**Ttc5 – Tetratricopeptide repeat protein 5 in Mus musculus**

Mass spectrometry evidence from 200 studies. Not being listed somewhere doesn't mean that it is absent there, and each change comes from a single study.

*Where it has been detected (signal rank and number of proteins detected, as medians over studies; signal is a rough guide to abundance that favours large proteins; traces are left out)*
- Hoxb8 progenitor cells; rank 430 of 4800 (1 study)
- mini-oocytes; rank 1200 of 6000 (1 study)
- bone marrow pro/pre-B cells; rank 1000 of 4200 (1 study)
- full-grown oocytes; rank 1100 of 3200 (2 studies, 770 to 1500)
- late 1-cell embryo; rank 1500 of 5200 (2 studies)
- late 2-cell embryo; rank 1500 of 5200 (2 studies, 1400 to 1600)
- MII oocytes; rank 1500 of 5200 (2 studies)
- oocytes; rank 1400 of 3600 (5 studies, 850 to 2200)
- round spermatids; rank 1900 of 6100 (2 studies, 1800 to 2100)
- embryo head; rank 2200 of 7400 (1 study)
- morula; rank 1700 of 4300 (2 studies, 1200 to 2200)
- oocytes and preimplantation embryos; rank 1400 of 2600 (1 study)
- cortical neurons (Mus musculus with West Nile virus); rank 2000 of 4800 (1 study)
- embryo; rank 2100 of 5400 (2 studies, 1200 to 3000)
- Hepa 1-6 cells; rank 2500 of 7800 (1 study)
- blood myeloid cells; rank 2200 of 6000 (1 study)
- neocortex; rank 2000 of 5100 (1 study)
- neuroblastoma tumor; rank 2600 of 8200 (2 studies, 2000 to 3200)
- bone marrow inflammatory monocytes; rank 2300 of 6700 (1 study)
- dorsal root ganglion; rank 2700 of 8800 (2 studies, 2500 to 3000)
- spermatocytes; rank 2400 of 7000 (1 study)
- MH22a cells; rank 2300 of 6300 (1 study)
- pluripotent stem cells; rank 2500 of 7000 (1 study)
- retinal progenitor cells; rank 2100 of 4700 (1 study)
- embryonic cerebral cortex; rank 2500 of 6200 (2 studies, 2400 to 2600)
- 1-cell embryo; rank 1600 of 2500 (1 study)
- CGR8 cells; rank 2600 of 6000 (1 study)
- blood progenitor cells; rank 3100 of 8300 (1 study)
- immortalized bone marrow-derived macrophages; rank 2700 of 5700 (2 studies, 1700 to 3800)
- B cells; rank 2800 of 6000 (3 studies, 2400 to 3700)
- embryonic stem cells; rank 2700 of 5300 (20 studies, middle half 2400 to 3100)
- cortical neurons; rank 2800 of 5800 (6 studies, 1900 to 3500)
- T-cell blasts; rank 2400 of 4100 (1 study)
- spinal cord neural stem cells; rank 2800 of 5400 (1 study)
- head; rank 3000 of 5800 (1 study)
- cytotoxic T cells; rank 3200 of 6600 (5 studies, 2900 to 3700)
- hippocampal neurons; rank 3400 of 7300 (2 studies, 3100 to 3600)
- spermatogonia; rank 3000 of 5900 (2 studies, 2400 to 3700)
- somites; rank 3400 of 7500 (1 study)
- posterior presomitic mesoderm; rank 3400 of 7400 (1 study)
- anterior presomitic mesoderm; rank 3400 of 7500 (1 study)
- activated B cells; rank 3500 of 7800 (2 studies, 3400 to 3600)
- hematopoietic progenitor cells; rank 3300 of 6600 (1 study)
- NIH-3T3 cells; rank 3200 of 6200 (2 studies, 1600 to 4700)
- testis; rank 3400 of 7200 (5 studies, 2200 to 3900)
- striatum; rank 3500 of 7700 (2 studies, 3100 to 3900)
- retina; rank 3200 of 6000 (4 studies, 2800 to 5000)
- MIN6 cells; rank 3800 of 8300 (1 study)
- activated splenocytes; rank 2900 of 5000 (1 study)
- gastruloids; rank 2900 of 5000 (1 study)
- spinal cord macrophages; rank 3900 of 8400 (1 study)
- blastocyst; rank 2900 of 4400 (3 studies, 2800 to 3400)
- N9 microglia; rank 3500 of 6300 (1 study)
- C2C12 cells; rank 3800 of 7200 (1 study)
- cortical astrocytes; rank 3600 of 6500 (1 study)
- podocytes; rank 3900 of 7400 (1 study)
- cerebellum; rank 3500 of 6000 (4 studies, 290 to 4300)
- CD8+ T cells; rank 3700 of 6800 (9 studies, middle half 3100 to 3800)
- T cells; rank 3700 of 6800 (2 studies, 3400 to 4000)
- RAW264.7 cells; rank 3600 of 6200 (1 study)
- brain; rank 3900 of 7400 (13 studies, middle half 3500 to 4700)
- B16 cells; rank 3400 of 5600 (1 study)
- pancreatic cancer organoids; rank 3300 of 5100 (1 study)
- preCFU-E bone marrow progenitors; rank 3100 of 4400 (1 study)
- lymph node T cells; rank 3900 of 7000 (1 study)
- ML-1 cells; rank 3900 of 7000 (1 study)
- dentate gyrus; rank 3300 of 4700 (1 study)
- Th2 cells; rank 4000 of 7200 (2 studies, 3900 to 4100)
- NSC-34 cells; rank 3800 of 6300 (1 study)
- astrocytes; rank 3900 of 6800 (2 studies, 3600 to 4200)
- thymus; rank 4200 of 7900 (2 studies, 4200 to 4300)
- cerebral cortex; rank 3900 of 6800 (5 studies, 1700 to 4500)
- cortex; rank 3900 of 6700 (1 study)
- BV-2 cells; rank 4000 of 7100 (2 studies, 3800 to 4300)
- CD4+ T cells; rank 4100 of 7100 (5 studies, 3700 to 4900)
- hippocampus; rank 4000 of 6800 (7 studies, 820 to 4800)
- ovary; rank 4300 of 7900 (1 study)
- primary neurons; rank 4700 of 9200 (1 study)
- MutuDC cells; rank 4000 of 6400 (1 study)
- AML cells; rank 3700 of 5600 (1 study)
- spleen; rank 4500 of 8300 (5 studies, 3600 to 5700)
- IMG microglial cells; rank 4400 of 7700 (2 studies, 4200 to 4600)
- bone marrow-derived macrophages; rank 4200 of 7100 (4 studies, 4100 to 4800)
- spleen B cells; rank 3900 of 5900 (2 studies, 3700 to 4000)
- B16-F10 cells; rank 4300 of 7400 (1 study)
- forebrain; rank 4400 of 7600 (1 study)
- embryonic fibroblasts; rank 4200 of 6900 (9 studies, middle half 3700 to 5000)
- BMA3.1A7 cells; rank 3800 of 5500 (1 study)
- sciatic nerve; rank 4300 of 7000 (3 studies, 3700 to 5000)
- mast cells; rank 4200 of 6600 (1 study)
- J774A.1 cells; rank 4000 of 5900 (1 study)
- prefrontal cortex; rank 4100 of 6200 (1 study)
- spinal cord stem cell cultures; rank 4700 of 7700 (1 study)
- primary myoblasts; rank 4200 of 6000 (1 study)
- peritoneal macrophages; rank 4500 of 6800 (1 study)
- thalamus; rank 5200 of 8800 (1 study)
- muscle stem cells; rank 4600 of 6900 (1 study)
- microglia; rank 4800 of 7400 (3 studies, 3700 to 6400)
- brain endothelial cells; rank 4900 of 7200 (1 study)
- pancreatic islets; rank 5400 of 8500 (2 studies, 5100 to 5700)
- kidney; rank 5500 of 8700 (2 studies, 3900 to 7200)
- fibroblasts; rank 5300 of 7900 (1 study)
- visceral adipose tissue; rank 5800 of 8700 (1 study)
- subcutaneous adipose tissue; rank 5900 of 8700 (1 study)
- lung; rank 6200 of 9100 (3 studies, 4100 to 6300)
- glomeruli; rank 6600 of 9700 (1 study)
- liver; rank 7000 of 11000 (1 study)

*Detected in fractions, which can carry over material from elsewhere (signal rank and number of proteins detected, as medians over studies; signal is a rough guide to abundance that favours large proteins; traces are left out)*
- bone marrow, cytoplasm; rank 2300 of 8000 (1 study)

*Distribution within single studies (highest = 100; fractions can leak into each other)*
- MII oocytes 100, late 1-cell embryo 98, late 2-cell embryo 82, 4-cell embryo 77, down to blastocyst 31
- BV-2 cells 100, microglia 51, cultured microglia 20
- dorsal root ganglion 100, sciatic nerve 51, paw skin 22, dorsal spinal cord 20
- fractions of neural stem cells: cytosol 100, whole 58, nucleus 14

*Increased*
- postnatal day 5 vs day 2 [oocytes isolated from mouse ovaries]: 3x (n=6)
- high-fat diet in low responders vs control diet [subcutaneous white adipose tissue of adult male C57BL/6 mice]: 1.9x (n=5)

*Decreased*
- anti-CD40 + IL-4 (40 h) vs naive [B cells purified from lymph nodes of adult C57BL/6 mice]: 1.5x (n=3)
- blastocyst vs full-grown oocyte [blastocysts from C57BL/6J female x PWK/PhJ male mice, cultured in vitro from 8-cell embryos vs full-grown oocytes of C57BL/6J female mice]: 5.2x (n=2)
- 4 weeks vs 1 week of age [brain of C57BL/6J mice]: 2x (n=9)
- high-fat diet vs normal chow diet [interscapular brown adipose tissue of mice]: 1.3x (n=4)
- Ant2 knockout vs wild type [CD8 T cells from spleen of mice]: quantified only in Wild type (n=5)
- CYLD-deficient vs wild-type, day 3 of reprogramming [mouse embryonic fibroblasts and early iPSC colonies during reprogramming with Yamanaka factors]: 1.6x (n=3)
- CYLD-deficient vs wild-type, day 4 of reprogramming [mouse embryonic fibroblasts and early iPSC colonies during reprogramming with Yamanaka factors]: 1.7x (n=3)
- 2iL to serum/LIF for 1 day vs 2iL [mouse E14Tg2a embryonic stem cells]: 1.5x (n=3)
- wild-type Citrobacter rodentium infection vs uninfected [intestinal epithelial cells isolated from the colon of mice]: 1.4x (n=2)
- hepatocyte Tsc1 knockout with RagA GTP vs wild type [livers of adult female mice after 24 h fasting]: 1.3x (n=4)
- LPS (100 ng/ml, 24 h) vs untrained [macrophages differentiated in culture from mouse Hoxb8 progenitors with M-CSF]: 1.6x (n=4)
- poly(I:C) (10 µg/ml, 24 h) vs untrained [macrophages differentiated in culture from mouse Hoxb8 progenitors with M-CSF]: 1.7x (n=4)
- 4F mini-oocytes (day 21) vs in vivo fully grown oocytes [oocyte-like cells (mini-oocytes) induced in culture from mouse embryonic stem cells vs fully grown oocytes collected from ovaries of mice]: 1.6x (n=3)
- 8F mini-oocytes (day 21) vs in vivo fully grown oocytes [oocyte-like cells (mini-oocytes) induced in culture from mouse embryonic stem cells vs fully grown oocytes collected from ovaries of mice]: 2.5x (n=3)
- imiquimod with vehicle gel vs vehicle gel only [back skin of adult mice]: 1.5x (n=6)
- zygotene vs leptotene spermatocytes [sorted male germ cells from mouse testis]: 1.6x (n=3)

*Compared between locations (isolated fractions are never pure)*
- dorsal spinal cord vs dorsal root ganglia [Mus musculus]: 4.8x lower (n=6)
- nucleus vs whole cell input [mouse neural stem cells]: 4.1x lower (n=4)
- nucleus vs cytosol [mouse neural stem cells]: 7.2x lower (n=4)
- exosomes vs parental cell lysate [Mus musculus T-cell blasts]: 2x higher (n=3)